FRE8 (Probable ferric reductase transmembrane component 8) in Saccharomyces cerevisiae

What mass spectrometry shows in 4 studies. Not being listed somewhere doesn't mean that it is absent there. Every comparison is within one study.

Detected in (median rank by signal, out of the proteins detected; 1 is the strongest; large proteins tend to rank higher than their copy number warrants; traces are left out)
  cultured cells: rank 2400 of 4000 (2 studies)

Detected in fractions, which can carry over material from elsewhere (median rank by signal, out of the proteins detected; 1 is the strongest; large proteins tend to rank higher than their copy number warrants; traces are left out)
  cultured cells, vacuolar membrane: rank 450 of 2600 (1 study)

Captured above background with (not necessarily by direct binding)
  anti-FLAG pull-downs from lysed mitochondria of Saccharomyces cerevisiae; Phb2-FLAG pull-down vs untagged wild-type control, LDS elution: quantified only in Phb2-FLAG (n=3)